Plasmodium falciparum PFC0810c Uncharacterized protein PFC0810c [O77374]

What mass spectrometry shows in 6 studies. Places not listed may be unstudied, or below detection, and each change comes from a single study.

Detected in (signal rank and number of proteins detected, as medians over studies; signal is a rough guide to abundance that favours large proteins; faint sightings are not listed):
• gametocytes — rank 1300 of 3300 (2 studies)
• stage V gametocytes — rank 1300 of 2300 (1 study)
• asexual blood stage (Plasmodium falciparum with Homo sapiens) — rank 2300 of 5900 (1 study)
• cultured cells — rank 1800 of 3800 (2 studies, 1300 to 2400)

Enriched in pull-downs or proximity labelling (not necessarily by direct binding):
• Pfs230-FLAG pull-down vs wild-type (untagged) pull-down, in anti-FLAG pull-downs from stage V gametocytes of Plasmodium falciparum NF54/iGP2: 2.2× (n=3)